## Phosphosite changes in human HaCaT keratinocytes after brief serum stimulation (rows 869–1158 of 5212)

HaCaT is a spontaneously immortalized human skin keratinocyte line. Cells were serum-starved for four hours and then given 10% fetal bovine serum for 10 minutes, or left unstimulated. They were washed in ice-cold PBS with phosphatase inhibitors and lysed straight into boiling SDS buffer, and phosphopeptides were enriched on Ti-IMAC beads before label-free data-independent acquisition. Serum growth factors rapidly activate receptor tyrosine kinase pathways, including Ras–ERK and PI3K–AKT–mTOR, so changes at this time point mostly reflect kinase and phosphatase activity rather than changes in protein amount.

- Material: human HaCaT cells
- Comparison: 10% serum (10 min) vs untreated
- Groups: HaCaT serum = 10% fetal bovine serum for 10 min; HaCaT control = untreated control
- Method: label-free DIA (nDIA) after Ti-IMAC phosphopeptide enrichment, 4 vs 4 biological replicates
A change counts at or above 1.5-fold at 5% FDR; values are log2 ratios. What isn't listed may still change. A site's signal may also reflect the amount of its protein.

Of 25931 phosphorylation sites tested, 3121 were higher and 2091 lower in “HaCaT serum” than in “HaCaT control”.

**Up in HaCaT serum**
Gene name,Site,Accession,Log2 ratio,q
RAB3GAP1,S537,Q15042,+4.7,0.0006
PLEKHO2,S217,Q8TD55,+4.7,0.02
ELF1,S414,P32519,+4.7,0.0001
RANBP10,S490,Q6VN20,+4.7,0.0002
ZNF106,T1021,Q9H2Y7,+4.7,0.006
CAST,S577,P20810,+4.7,0.01
ARHGEF11,S14,O15085,+4.7,0.005
EDC4,S583,Q6P2E9,+4.7,0.009
ARHGEF5,S1136,Q12774,+4.7,0.004
RBM39,T354,Q14498,+4.7,0.0008
NKRF,S572,O15226,+4.7,0.04
CLASP2,S455,O75122,+4.7,0.01
SERPINB2,T72,P05120,+4.7,0.009
MAP2,T290,P11137,+4.7,0.004
EPS8L1,T305,Q8TE68,+4.7,3e-05
DLG5,S1305,Q8TDM6,+4.7,0.001
DENND4A,S1281,Q7Z401,+4.7,0.004
BRD2,Y40,P25440,+4.7,3e-05
KIF5B,T451,P33176,+4.7,0.003
SEMA4B,S835,Q9NPR2,+4.7,0.03
PRP4K,S606,Q13523,+4.7,0.004
DSP,S2551,P15924,+4.7,0.0003
AHCTF1,S1278,Q8WYP5,+4.6,0.0004
TCF20,S1053,Q9UGU0,+4.6,2e-05
ZNF687,S1118,Q8N1G0,+4.6,0.03
IRS1,S307,P35568,+4.6,0.004
JADE3,T678,Q92613,+4.6,0.005
WDR33,S1219,Q9C0J8,+4.6,0.0002
SCRIB,S1223,Q14160,+4.6,0.004
TNRC18,T1236,O15417,+4.6,0.05
SLC44A2,Y686,Q8IWA5,+4.6,0.0002
MTOR,T2474,P42345,+4.6,0.03
DCBLD1,S635,Q8N8Z6,+4.6,0.009
RPRD2,S1068,Q5VT52,+4.6,0.03
AKNA,S52,Q7Z591,+4.6,0.0006
CTTN,Y215,Q14247,+4.6,0.04
TAF9,T178,Q16594,+4.6,0.02
AKT3,S472,Q9Y243,+4.6,0.009
SHROOM3,S403,Q8TF72,+4.6,0.002
NELFA,T235,Q9H3P2,+4.6,0.01
RPS6KA5,S376,O75582,+4.6,0.001
GBF1,S1375,Q92538,+4.6,0.0008
SYNJ1,S1053,O43426,+4.6,0.02
PPFIA1,S1156,Q13136,+4.6,0.0009
GATA2,S220,P23769,+4.6,0.002
COL17A1,S382,Q9UMD9,+4.6,0.04
KCTD12,S151,Q96CX2,+4.6,0.005
ARFIP2,S260,P53365,+4.6,0.02
LEMD3,S382,Q9Y2U8,+4.6,0.001
SRPK2,S497,P78362,+4.5,0.02
SGTB,S297,Q96EQ0,+4.5,5e-05
RALGAPB,T734,Q86X10,+4.5,0.02
ZBTB7B,S487,O15156,+4.5,0.0006
MED1,S1252,Q15648,+4.5,0.005
AGAP1,S605,Q9UPQ3,+4.5,0.002
FKBP8,S296,Q14318,+4.5,0.02
ZNF326,S118,Q5BKZ1,+4.5,0.002
CDC14A,S483,Q9UNH5,+4.5,0.04
DYNC1I2,S101,Q13409,+4.5,0.01
RICTOR,T1135,Q6R327,+4.5,0.007
PTPN13,T1188,Q12923,+4.5,0.04
TEDC2,S159,Q7L2K0,+4.5,5e-05
HNRNPA2B1,T4,P22626,+4.5,0.02
CNST,S293,Q6PJW8,+4.5,0.007
SIPA1L3,S1382,O60292,+4.5,0.002
FAM168B,T185,A1KXE4,+4.5,0.02
NCOR2,S67,Q9Y618,+4.5,0.0006
MADD,S237,Q8WXG6,+4.5,0.009
E2F4,S218,Q16254,+4.5,0.001
USP37,S210,Q86T82,+4.5,0.02
THOC5,T328,Q13769,+4.5,0.0001
ZC3HC1,S329,Q86WB0,+4.5,0.01
NUSAP1,S247,Q9BXS6,+4.5,0.01
RBBP6,S815,Q7Z6E9,+4.5,0.02
POLDIP3,S204,Q9BY77,+4.5,0.0005
ARHGAP10,S645,A1A4S6,+4.5,0.02
COPE,S13,O14579,+4.5,0.04
ARFIP1,S36,P53367,+4.5,8e-05
ORAI1,T295,Q96D31,+4.5,0.005
SAMD4B,S271,Q5PRF9,+4.5,0.005
CHCHD6,S43,Q9BRQ6,+4.5,0.009
PIK3C2A,S1546,O00443,+4.4,0.04
LUC7L3,S110,O95232,+4.4,0.006
ARID1A,S367,O14497,+4.4,0.006
TPR,T2116,P12270,+4.4,2e-05
HEATR3,T340,Q7Z4Q2,+4.4,7e-06
PJA2,S323,O43164,+4.4,0.002
DTX3L,S545,Q8TDB6,+4.4,0.001
VEZT,Y692,Q9HBM0,+4.4,0.006
NUP153,S711,P49790,+4.4,0.008
PHF2,S1056,O75151,+4.4,1e-05
SEC16A,S520,O15027,+4.4,0.002
FRS2,S155,Q8WU20,+4.4,0.0008
PLEKHH3,S76,Q7Z736,+4.4,0.004
ZFC3H1,T727,O60293,+4.4,0.01
RAVER2,S624,Q9HCJ3,+4.4,0.04
SRCIN1,S866,Q9C0H9,+4.4,0.005
ACACA,S78,Q13085,+4.4,0.01
DGCR2,S381,P98153,+4.4,3e-05
SNTA1,S101,Q13424,+4.4,0.001
ZBTB11,S511,O95625,+4.4,0.0003
SEC16A,S561,O15027,+4.4,0.003
NUP93,S80,Q8N1F7,+4.4,0.0006
MAP3K6,S964,O95382,+4.4,0.0002
TBC1D9B,S1241,Q66K14,+4.4,0.0001
CHD9,S2286,Q3L8U1,+4.4,0.002
KRT84,S136,Q9NSB2,+4.3,0.02
OXR1,S201,Q8N573,+4.3,0.001
ENO1,T308,P06733,+4.3,9e-05
FRMD6,T523,Q96NE9,+4.3,0.04
COTL1,T141,Q14019,+4.3,0.04
RHBDF1,S346,Q96CC6,+4.3,0.0005
LCP1,S243,P13796,+4.3,0.003
GIPC1,S225,O14908,+4.3,0.01
TBC1D16,S383,Q8TBP0,+4.3,0.02
DOCK5,T1794,Q9H7D0,+4.3,0.0009
RICTOR,S1219,Q6R327,+4.3,0.009
MED24,S862,O75448,+4.3,0.006
AHNAK,S5151,Q09666,+4.3,0.05
ZBTB33,S388,Q86T24,+4.3,0.008
SOX7,S137,Q9BT81,+4.3,0.02
PRDM10,T428,Q9NQV6,+4.3,0.001
WAPL,S156,Q7Z5K2,+4.3,0.0002
AP1AR,S175,Q63HQ0,+4.3,0.0008
JUND,T71,P17535,+4.3,0.001
LRRC8A,S202,Q8IWT6,+4.3,0.04
MSN,S407,P26038,+4.3,2e-05
ZMYM4,S1181,Q5VZL5,+4.2,0.001
USP34,S681,Q70CQ2,+4.2,0.02
STIM2,S518,Q9P246,+4.2,0.02
CARD6,S119,Q9BX69,+4.2,6e-05
PSEN1,S59,P49768,+4.2,0.04
NFKB1,S927,P19838,+4.2,0.05
MYO1E,S1005,Q12965,+4.2,0.007
ULK1,S775,O75385,+4.2,0.01
CRYBG1,S1248,Q9Y4K1,+4.2,0.0001
STRN4,T377,Q9NRL3,+4.2,0.0002
PRR12,S1077,Q9ULL5,+4.2,0.05
GARS1,S54,P41250,+4.2,0.003
CABIN1,S2159,Q9Y6J0,+4.2,0.002
SYNJ1,S1292,O43426,+4.2,0.0004
MED1,S588,Q15648,+4.2,0.0001
PHLDB1,S223,Q86UU1,+4.2,0.0007
MED1,S900,Q15648,+4.2,0.03
AHDC1,Y871,Q5TGY3,+4.2,0.004

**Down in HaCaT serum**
Symbol,Site,Accession,Log2 ratio,q
PKN3,T718,Q6P5Z2,-3.8,0.04
RGPD4,T897,Q7Z3J3,-3.8,0.02
GPRIN1,S389,Q7Z2K8,-3.8,0.0002
RNF19A,S518,Q9NV58,-3.8,0.03
EFCAB7,S206,A8K855,-3.8,0.005
DYNC2I1,S292,Q8WVS4,-3.8,0.04
TJAP1,Y326,Q5JTD0,-3.8,0.03
UBAP2L,S356,Q14157,-3.8,0.03
CAMSAP2,T1426,Q08AD1,-3.8,0.003
FLVCR1,S96,Q9Y5Y0,-3.8,0.01
HYCC2,S491,Q8IXS8,-3.8,0.01
FCHO2,S391,Q0JRZ9,-3.8,0.02
DENND5A,S1085,Q6IQ26,-3.7,0.05
PACS1,S28,Q6VY07,-3.7,0.05
MYO1B,S65,O43795,-3.7,0.05
ATG13,S355,O75143,-3.7,0.04
SHROOM1,S12,Q2M3G4,-3.7,0.002
ARFGAP2,S513,Q8N6H7,-3.7,0.03
ARK2N,S76,Q96B23,-3.7,0.03
ZNF608,S1453,Q9ULD9,-3.7,0.004
CAMSAP3,S585,Q9P1Y5,-3.7,0.02
TJP1,S179,Q07157,-3.7,0.03
FKBP4,T438,Q02790,-3.7,0.04
CCM2,T241,Q9BSQ5,-3.7,0.005
ABLIM1,S435,O14639,-3.7,0.03
GPBP1L1,S445,Q9HC44,-3.7,0.03
MAGEE1,S467,Q9HCI5,-3.7,0.03
SRGAP1,S932,Q7Z6B7,-3.7,2e-05
TRIP6,S2,Q15654,-3.7,0.002
PHRF1,S568,Q9P1Y6,-3.7,0.04
EPB41L4B,S401,Q9H329,-3.6,0.04
MICALL1,T467,Q8N3F8,-3.6,0.02
TASOR2,S1541,Q5VWN6,-3.6,0.04
KIF18B,S639,Q86Y91,-3.6,0.02
HSPA4,S494,P34932,-3.6,0.02
RBMS2,S285,Q15434,-3.6,0.04
FRAT1,S88,Q92837,-3.6,0.0004
WDR7,T926,Q9Y4E6,-3.6,0.05
TFEB,S142,P19484,-3.6,0.04
DNTTIP2,S483,Q5QJE6,-3.6,0.04
ZBTB4,Y522,Q9P1Z0,-3.6,0.008
SRGAP3,S922,O43295,-3.6,0.05
SLTM,S944,Q9NWH9,-3.6,0.04
ZC3H13,S831,Q5T200,-3.6,0.006
AFDN,S1448,P55196,-3.6,0.03
ZNF827,S504,Q17R98,-3.6,0.02
CEP131,S146,Q9UPN4,-3.6,0.03
STRIP2,S788,Q9ULQ0,-3.6,0.003
TRIM33,T815,Q9UPN9,-3.6,0.03
FLG,S2453,P20930,-3.6,0.05
KRT18,S34,P05783,-3.6,0.0001
KATNIP,S1163,O60303,-3.6,0.04
WDR11,S195,Q9BZH6,-3.6,0.02
GLCCI1,Y403,Q86VQ1,-3.6,0.003
BCLAF3,S489,A2AJT9,-3.6,0.007
ERF,S532,P50548,-3.6,0.04
VIRMA,S63,Q69YN4,-3.6,0.006
FILIP1L,S974,Q4L180,-3.5,0.0009
AKNA,S316,Q7Z591,-3.5,0.03
PFKFB2,T475,O60825,-3.5,0.02
SH3BP1,T626,Q9Y3L3,-3.5,0.0002
TFEB,S138,P19484,-3.5,0.03
NRG1,S435,Q02297,-3.5,0.01
EFS,S123,O43281,-3.5,0.02
UPF3B,T23,Q9BZI7,-3.5,0.02
ZFHX3,S3418,Q15911,-3.5,0.03
USP54,S988,Q70EL1,-3.5,0.005
SETD5,Y1232,Q9C0A6,-3.5,0.004
SANBR,S600,Q6NSI8,-3.5,0.01
RREB1,T1318,Q92766,-3.5,0.04
H1-3,S56,P16402,-3.5,0.002
EEF2K,S477,O00418,-3.5,0.02
ITGB4,S1521,P16144,-3.5,0.03
BCAR1,S430,P56945,-3.5,0.009
FAM83H,S1061,Q6ZRV2,-3.5,0.01
RBM14,S649,Q96PK6,-3.5,0.03
TANC2,S1744,Q9HCD6,-3.5,0.003
SSRP1,S667,Q08945,-3.4,0.04
AMOT,S842,Q4VCS5,-3.4,2e-05
EDC4,S33,Q6P2E9,-3.4,0.04
N4BP1,S325,O75113,-3.4,0.002
NR1D1,S280,P20393,-3.4,0.002
NEK1,T661,Q96PY6,-3.4,0.04
OSBPL10,S199,Q9BXB5,-3.4,0.008
FMNL1,S184,O95466,-3.4,0.04
ZC3HC1,S483,Q86WB0,-3.4,0.01
PAN2,S791,Q504Q3,-3.4,0.01
EHBP1L1,T454,Q8N3D4,-3.4,0.001
COBLL1,S164,Q53SF7,-3.4,0.04
USP6NL,S391,Q92738,-3.4,0.001
TEAD3,S164,Q99594,-3.4,0.004
SRSF4,S460,Q08170,-3.4,0.004
CSNK1D,T349,P48730,-3.4,0.04
CNKSR1,S305,Q969H4,-3.4,2e-05
PACS1,T504,Q6VY07,-3.4,0.0006
TBC1D4,S591,O60343,-3.4,0.0003
TMEM139,S155,Q8IV31,-3.4,0.0002
HECA,S268,Q9UBI9,-3.4,0.02
ARHGAP19,T476,Q14CB8,-3.4,0.04
DENND2B,T415,P78524,-3.4,0.04
SETD5,S191,Q9C0A6,-3.4,0.003
ARFGEF3,S2061,Q5TH69,-3.4,3e-05
SRRM2,S1890,Q9UQ35,-3.3,0.003
ITGB1BP1,S25,O14713,-3.3,0.03
WWC1,S931,Q8IX03,-3.3,0.02
ZDHHC8,S627,Q9ULC8,-3.3,0.02
FRMD4A,S670,Q9P2Q2,-3.3,9e-05
DISP2,S107,A7MBM2,-3.3,0.0002
ASAP2,S809,O43150,-3.3,0.01
CENPF,T1541,P49454,-3.3,0.04
NSD1,S2397,Q96L73,-3.3,0.02
VARS1,S301,P26640,-3.3,0.01
UBXN7,S270,O94888,-3.3,0.001
PRR14L,S1391,Q5THK1,-3.3,0.0009
PDZD2,S948,O15018,-3.3,0.002
MICALL2,S653,Q8IY33,-3.3,0.03
MAP3K2,S344,Q9Y2U5,-3.3,0.002
SRRM2,S1010,Q9UQ35,-3.3,0.002
XRCC6,S477,P12956,-3.2,0.01
SH3BP5L,T13,Q7L8J4,-3.2,0.0002
H1-3,T46,P16402,-3.2,0.01
RPS6KC1,S209,Q96S38,-3.2,0.002
PLEKHA6,Y465,Q9Y2H5,-3.2,0.0006
CDCA2,S126,Q69YH5,-3.2,0.03
RASAL2,S692,Q9UJF2,-3.2,0.04
TASOR,S699,Q9UK61,-3.2,0.02
POLR1G,S27,O15446,-3.2,0.01
LYST,S2245,Q99698,-3.2,0.002
JUP,T669,P14923,-3.2,0.007
RAB11FIP5,S188,Q9BXF6,-3.2,0.003
USP31,S1060,Q70CQ4,-3.2,0.001
BTBD7,T964,Q9P203,-3.2,0.003
PALMD,T531,Q9NP74,-3.2,0.02
OSBPL10,S201,Q9BXB5,-3.2,0.02
S100A14,S44,Q9HCY8,-3.2,0.05
PTPN13,S1010,Q12923,-3.2,0.0002
ULK1,S758,O75385,-3.2,0.03
LRRFIP2,S308,Q9Y608,-3.2,0.04
MAST3,S774,O60307,-3.2,0.0009
ARFGEF3,S1066,Q5TH69,-3.2,0.04
RIN2,S322,Q8WYP3,-3.2,0.01
BCAS3,S488,Q9H6U6,-3.2,0.02
MIA2,S1185,Q96PC5,-3.2,0.05
CEP72,S394,Q9P209,-3.2,0.003
SLC12A6,S50,Q9UHW9,-3.2,0.008